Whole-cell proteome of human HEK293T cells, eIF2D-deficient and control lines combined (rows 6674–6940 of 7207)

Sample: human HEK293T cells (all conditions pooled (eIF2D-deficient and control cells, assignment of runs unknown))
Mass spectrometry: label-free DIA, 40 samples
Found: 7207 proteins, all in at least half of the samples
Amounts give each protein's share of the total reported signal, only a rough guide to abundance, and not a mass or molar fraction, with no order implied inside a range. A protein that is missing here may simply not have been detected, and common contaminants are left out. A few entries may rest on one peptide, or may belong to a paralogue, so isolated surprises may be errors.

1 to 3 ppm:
symbol	protein name
AAK1	AP2-associated protein kinase 1
ABL1	Tyrosine-protein kinase ABL1
ADAP1	Arf-GAP with dual PH domain-containing protein 1
AFF1	AF4/FMR2 family member 1
AGAP1	Arf-GAP with GTPase, ANK repeat and PH domain-containing protein 1
AGRN	Agrin
ALX1	ALX homeobox protein 1
ANAPC11	Anaphase-promoting complex subunit 11
ANTXR2	Anthrax toxin receptor 2
AP5Z1	AP-5 complex subunit zeta-1
APEX2	DNA-(apurinic or apyrimidinic site) endonuclease 2
ARHGAP12	Rho GTPase-activating protein 12
ARID4A	AT-rich interactive domain-containing protein 4A
ARL14EP	ARL14 effector protein
ARMC7	Armadillo repeat-containing protein 7
ASIC1	Acid-sensing ion channel 1
ASL	Argininosuccinate lyase
ATF3	Cyclic AMP-dependent transcription factor ATF-3
ATL1	Atlastin-1
ATP5IF1	ATPase inhibitor, mitochondrial
ATPSCKMT	ATP synthase subunit C lysine N-methyltransferase
AXIN1	Axin-1
B3GALNT2	UDP-GalNAc:beta-1,3-N-acetylgalactosaminyltransferase 2
BBC3	Bcl-2-binding component 3, isoforms 1/2
BLTP2	Bridge-like lipid transfer protein family member 2
BLTP3B	Bridge-like lipid transfer protein family member 3B
BORA	Protein aurora borealis
BRIP1	Fanconi anemia group J protein
BTBD2	BTB/POZ domain-containing protein 2
CADPS2	Calcium-dependent secretion activator 2
CAMK4	Calcium/calmodulin-dependent protein kinase type IV
CASP8AP2	CASP8-associated protein 2
CAV1	Caveolin-1
CCDC14	Coiled-coil domain-containing protein 14
CCDC28A	Coiled-coil domain-containing protein 28A
CCDC28B	Coiled-coil domain-containing protein 28B
CCDC91	Coiled-coil domain-containing protein 91
CCNL1	Cyclin-L1
CCNT2	Cyclin-T2
CDAN1	Codanin-1
CDS1	Phosphatidate cytidylyltransferase 1
CEP112	Centrosomal protein of 112 kDa
CEP83	Centrosomal protein of 83 kDa
CHMP2A	Charged multivesicular body protein 2a
CLEC16A	Protein CLEC16A
CNEP1R1	Nuclear envelope phosphatase-regulatory subunit 1
CNTNAP1	Contactin-associated protein 1
COBLL1	Cordon-bleu protein-like 1
COL2A1	Collagen alpha-1(II) chain
CPEB4	Cytoplasmic polyadenylation element-binding protein 4
CRACD	Capping protein-inhibiting regulator of actin dynamics
CRCP	DNA-directed RNA polymerase III subunit RPC9
CROCC	Rootletin
CTSZ	Cathepsin Z
CYHR1	Cysteine and histidine-rich protein 1
DAB2	Disabled homolog 2
DAPK1	Death-associated protein kinase 1
DCUN1D3	DCN1-like protein 3
DCUN1D4	DCN1-like protein 4
DDX60	Probable ATP-dependent RNA helicase DDX60
DENND2B	DENN domain-containing protein 2B
DENND4A	C-myc promoter-binding protein
DGLUCY	D-glutamate cyclase, mitochondrial
DIP2C	Disco-interacting protein 2 homolog C
DLGAP4	Disks large-associated protein 4
DLX1/DLX6	Homeobox protein DLX-1
DNAJB2	DnaJ homolog subfamily B member 2
DNMBP	Dynamin-binding protein
DOP1B	Protein DOP1B
DPYSL3	Dihydropyrimidinase-related protein 3
DSTYK	Dual serine/threonine and tyrosine protein kinase
DYNC2I1	Cytoplasmic dynein 2 intermediate chain 1
EDARADD	Ectodysplasin-A receptor-associated adapter protein
EFR3B	Protein EFR3 homolog B
EID2	EP300-interacting inhibitor of differentiation 2
EMILIN3	EMILIN-3
ERCC5	DNA excision repair protein ERCC-5
ERF	ETS domain-containing transcription factor ERF
FAIM	Fas apoptotic inhibitory molecule 1
FAM117B	Protein FAM117B
FAM200C	Protein FAM200C
FAM3A	Protein FAM3A
FANCE	Fanconi anemia group E protein
FAS	Tumor necrosis factor receptor superfamily member 6
FBH1	F-box DNA helicase 1
FBRS	Probable fibrosin-1
FEM1A	Protein fem-1 homolog A
FGD4	FYVE, RhoGEF and PH domain-containing protein 4
FNDC3B	Fibronectin type III domain-containing protein 3B
FSHR	Follicle-stimulating hormone receptor
GALNT11	Polypeptide N-acetylgalactosaminyltransferase 11
GBA2	Non-lysosomal glucosylceramidase
GJA1	Gap junction alpha-1 protein
GJC1	Gap junction gamma-1 protein
GKAP1	G kinase-anchoring protein 1
GLCCI1	Glucocorticoid-induced transcript 1 protein
GMIP	GEM-interacting protein
GPC1	Glypican-1
GPSM2	G-protein-signaling modulator 2
GSPT2	Eukaryotic peptide chain release factor GTP-binding subunit ERF3B
GTF2H2C	General transcription factor IIH subunit 2-like protein
GTF2IRD2B/GTF2IRD2	General transcription factor II-I repeat domain-containing protein 2B
H6PD	GDH/6PGL endoplasmic bifunctional protein
HACE1	E3 ubiquitin-protein ligase HACE1
HMGXB4	HMG domain-containing protein 4
HOOK2	Protein Hook homolog 2
IFT122	Intraflagellar transport protein 122 homolog
ITFG2	KICSTOR complex protein ITFG2
ITGA7	Integrin alpha-7
ITPR3	Inositol 1,4,5-trisphosphate-gated calcium channel ITPR3
JPH1	Junctophilin-1
JUND	Transcription factor JunD
KAT2B	Histone acetyltransferase KAT2B
KCTD17	BTB/POZ domain-containing protein KCTD17
KDM4D	Lysine-specific demethylase 4D
KHNYN	Protein KHNYN
KIF18A	Kinesin-like protein KIF18A
KLF16	Krueppel-like factor 16
LEPROT	Leptin receptor gene-related protein
LLPH	Protein LLP homolog
LRIF1	Ligand-dependent nuclear receptor-interacting factor 1
MAML1	Mastermind-like protein 1
MAOA	Amine oxidase [flavin-containing] A
MAP3K1	Mitogen-activated protein kinase kinase kinase 1
MAPKAPK3	MAP kinase-activated protein kinase 3
MBD4	Methyl-CpG-binding domain protein 4
MFGE8	Lactadherin
MGAT5	Alpha-1,6-mannosylglycoprotein 6-beta-N-acetylglucosaminyltransferase A
MGRN1	E3 ubiquitin-protein ligase MGRN1
MICAL2	[F-actin]-monooxygenase MICAL2
MKNK2	MAP kinase-interacting serine/threonine-protein kinase 2
MLLT10	Protein AF-10
MLXIP	MLX-interacting protein
MNX1	Motor neuron and pancreas homeobox protein 1
MOCOS	Molybdenum cofactor sulfurase
MON1B	Vacuolar fusion protein MON1 homolog B
MREG	Melanoregulin
MRPS16	Small ribosomal subunit protein bS16m
MSL1	Male-specific lethal 1 homolog
MT-CO3	Cytochrome c oxidase subunit 3
MTG2	Mitochondrial ribosome-associated GTPase 2
MYO5C/MYO5B/MYO5A	Unconventional myosin-Vc
MYPOP	Myb-related transcription factor, partner of profilin
NAB1	NGFI-A-binding protein 1
NATD1	Protein NATD1
NCOA2	Nuclear receptor coactivator 2
NEIL3	Endonuclease 8-like 3
NIPA2	Magnesium transporter NIPA2
NOMO2	BOS complex subunit NOMO2
NSMAF	Protein FAN
NUDT8	Mitochondrial coenzyme A diphosphatase NUDT8
PABIR1	PPP2R1A-PPP2R2A-interacting phosphatase regulator 1
PALM3	Paralemmin-3
PARD3B	Partitioning defective 3 homolog B
PASK	PAS domain-containing serine/threonine-protein kinase
PDE3B	cGMP-inhibited 3',5'-cyclic phosphodiesterase 3B
PDRG1	p53 and DNA damage-regulated protein 1
PELI2	E3 ubiquitin-protein ligase pellino homolog 2
PEX13	Peroxisomal membrane protein PEX13
PEX2	Peroxisome biogenesis factor 2
PEX6	Peroxisomal ATPase PEX6
PHACTR2	Phosphatase and actin regulator 2
PHETA1	Sesquipedalian-1
PHLDB2	Pleckstrin homology-like domain family B member 2
PHYH	Phytanoyl-CoA dioxygenase, peroxisomal
PIK3CB	Phosphatidylinositol 4,5-bisphosphate 3-kinase catalytic subunit beta isoform
PITX2	Pituitary homeobox 2
PKD2	Polycystin-2
PLD2	Phospholipase D2
PLEKHG4	Puratrophin-1
PLEKHH3	Pleckstrin homology domain-containing family H member 3
PNMA2	Paraneoplastic antigen Ma2
POC1A	POC1 centriolar protein homolog A
POMT2	Protein O-mannosyl-transferase 2
PPM1H	Protein phosphatase 1H
PPP1R15B	Protein phosphatase 1 regulatory subunit 15B
PPP1R35	Protein phosphatase 1 regulatory subunit 35
PRDM15	PR domain zinc finger protein 15
PRKCE	Protein kinase C epsilon type
PRKD1	Serine/threonine-protein kinase D1
PRR3	Proline-rich protein 3
PRR36	Proline-rich protein 36
PXN	Paxillin
RAB22A	Ras-related protein Rab-22A
RAB28	Ras-related protein Rab-28
RADIL	Ras-associating and dilute domain-containing protein
RHOBTB3	Rho-related BTB domain-containing protein 3
RIPOR1	Rho family-interacting cell polarization regulator 1
RNASEL	2-5A-dependent ribonuclease
RNF146	E3 ubiquitin-protein ligase RNF146
RNF149	E3 ubiquitin-protein ligase RNF149
RPL22L1	Ribosomal protein eL22-like
SCARF2	Scavenger receptor class F member 2
SDF2	Stromal cell-derived factor 2
SDHAF2	Succinate dehydrogenase assembly factor 2, mitochondrial
SEC14L1	SEC14-like protein 1
SERF2	Small EDRK-rich factor 2
SFR1	Swi5-dependent recombination DNA repair protein 1 homolog
SFT2D2	Vesicle transport protein SFT2B
SH3GL2	Endophilin-A1
SINHCAF	SIN3-HDAC complex-associated factor
SKI	Ski oncogene
SLC12A7	Solute carrier family 12 member 7
SLC16A10	Monocarboxylate transporter 10
SLC19A2	Thiamine transporter 1
SLC25A28	Mitoferrin-2
SLC25A44	Solute carrier family 25 member 44
SLC26A6	Solute carrier family 26 member 6
SLC35F1	Solute carrier family 35 member F1
SLC38A9	Neutral amino acid transporter 9
SMTN	Smoothelin
SMYD2	N-lysine methyltransferase SMYD2
SNRNP35	U11/U12 small nuclear ribonucleoprotein 35 kDa protein
SNX15	Sorting nexin-15
SORL1	Sortilin-related receptor
SPIN2B	Spindlin-2B
SPINT2	Kunitz-type protease inhibitor 2
SPTB	Spectrin beta chain, erythrocytic
STMN3	Stathmin-3
SV2A	Synaptic vesicle glycoprotein 2A
SVEP1	Sushi, von Willebrand factor type A, EGF and pentraxin domain-containing protein 1
TAGLN3	Transgelin-3
TBC1D1	TBC1 domain family member 1
TBX1	T-box transcription factor TBX1
TGFB1	Transforming growth factor beta-1 proprotein
TLCD3A	TLC domain-containing protein 3A
TMEM131L	Transmembrane protein 131-like
TMEM14C	Transmembrane protein 14C
TMEM222	Transmembrane protein 222
TMEM245	Transmembrane protein 245
TMEM248	Transmembrane protein 248
TMEM41B	Transmembrane protein 41B
TMEM51	Transmembrane protein 51
TMEM67	Meckelin
TNKS	Poly [ADP-ribose] polymerase tankyrase-1
TOPORS	E3 ubiquitin-protein ligase Topors
TTYH3	Protein tweety homolog 3
TUFT1	Tuftelin
TYK2	Non-receptor tyrosine-protein kinase TYK2
USP12/USP46	Ubiquitin carboxyl-terminal hydrolase 12
USP37	Ubiquitin carboxyl-terminal hydrolase 37
USP42	Ubiquitin carboxyl-terminal hydrolase 42
VPS13B	Intermembrane lipid transfer protein VPS13B
WDFY2	WD repeat and FYVE domain-containing protein 2
WDR83	WD repeat domain-containing protein 83
WWC2	Protein WWC2
ZBED4	Zinc finger BED domain-containing protein 4
ZBTB24	Zinc finger and BTB domain-containing protein 24
ZBTB34	Zinc finger and BTB domain-containing protein 34
ZC3H10	Zinc finger CCCH domain-containing protein 10
ZC3H3	Zinc finger CCCH domain-containing protein 3
ZCCHC12	Zinc finger CCHC domain-containing protein 12
ZFP64	Zinc finger protein 64
ZFPL1	Zinc finger protein-like 1
ZFYVE9	Zinc finger FYVE domain-containing protein 9
ZHX1	Zinc fingers and homeoboxes protein 1
ZNF131	Zinc finger protein 131
ZNF146	Zinc finger protein OZF
ZNF219	Zinc finger protein 219
ZNF337	Zinc finger protein 337
ZNF365	Protein ZNF365
ZNF385A	Zinc finger protein 385A
ZNF451	E3 SUMO-protein ligase ZNF451
ZNF507	Zinc finger protein 507
ZNF511	Zinc finger protein 511
ZNF777	Zinc finger protein 777
ZSWIM8	Zinc finger SWIM domain-containing protein 8